Chlamydomonas reinhardtii Uncharacterized protein (CHLRE_03g211745v5)

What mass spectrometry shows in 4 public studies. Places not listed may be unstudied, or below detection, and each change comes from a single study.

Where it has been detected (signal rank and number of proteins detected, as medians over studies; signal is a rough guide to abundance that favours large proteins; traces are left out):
• cultured cells | rank 4000 of 9200 (2 studies, 3500 to 4400)

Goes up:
• very low CO2 (24 h) vs high CO2, in wild type — Chlamydomonas reinhardtii CC-4349 cells grown photoautotrophically — 2.3x (n=6)

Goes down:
• high light for 24 h vs normal light — Chlamydomonas reinhardtii cells grown photoautotrophically in TP medium (strains CC-124, CC-125 and CC-4375 IFT46::YFP) — 1.5x (n=12)